Sus scrofa SLC41A3 – solute carrier family 41 member 3

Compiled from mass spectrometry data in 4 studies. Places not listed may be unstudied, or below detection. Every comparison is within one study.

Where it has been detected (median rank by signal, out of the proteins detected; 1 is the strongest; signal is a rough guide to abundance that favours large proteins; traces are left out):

• oocytes: #170 of 1700 (1 study)
• longissimus dorsi muscle: #2600 of 5100 (1 study)
• anterior pituitary cells: #3800 of 6400 (1 study)
• pancreatic ductal organoids: #5200 of 8300 (1 study)

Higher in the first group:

• 6 months vs 0 months old, large-body Lijiang pigs [longissimus dorsi muscle of large-body Lijiang pigs]: 2.1-fold (n=3)
• 6 months vs 0 months old, small-body Lijiang pigs [longissimus dorsi muscle of small-body Lijiang pigs]: 2-fold (n=3)